**Oryctolagus cuniculus YWHAZ (Tyrosine 3-monooxygenase/tryptophan 5-monooxygenase activation protein zeta)**

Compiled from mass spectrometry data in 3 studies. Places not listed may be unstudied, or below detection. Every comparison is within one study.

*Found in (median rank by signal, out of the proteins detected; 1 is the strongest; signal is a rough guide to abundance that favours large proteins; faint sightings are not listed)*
seminal plasma | rank 43 of 460 (1 study)
heart left ventricle | rank 440 of 4300 (1 study)

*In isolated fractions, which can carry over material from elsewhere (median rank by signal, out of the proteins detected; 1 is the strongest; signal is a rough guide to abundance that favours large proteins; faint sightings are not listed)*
brain, extracellular vesicles | rank 29 of 1600 (1 study)